**Magohb – Mago homolog B, exon junction complex subunit in Rattus norvegicus**

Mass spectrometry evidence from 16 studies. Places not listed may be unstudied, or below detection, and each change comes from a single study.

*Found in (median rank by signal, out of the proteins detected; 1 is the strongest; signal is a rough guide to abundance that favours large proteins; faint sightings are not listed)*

* bone marrow mesenchymal stromal cells: #200 of 7300 (1 study)
* astrocytes: #690 of 3700 (1 study)
* INS-1 cells: #1100 of 5000 (1 study)
* RCS cells: #1200 of 3400 (1 study)
* R28 cells: #1300 of 4200 (1 study)
* ovary: #1100 of 2300 (1 study)
* spermatocytes: #1800 of 4300 (1 study)
* spermatids: #1800 of 4200 (1 study)
* cardiomyocytes: #1800 of 4000 (1 study)
* cardiomyocyte-neuron co-culture: #1400 of 2500 (1 study)
* hippocampus: #2800 of 6800 (2 studies, 2700 to 3000)
* neurointermediate lobe of pituitary: #3100 of 7400 (2 studies, 2700 to 3400)
* heart: #2700 of 5500 (2 studies)
* Sertoli cells: #2700 of 4400 (1 study)
* cerebral cortex: #2500 of 3900 (1 study)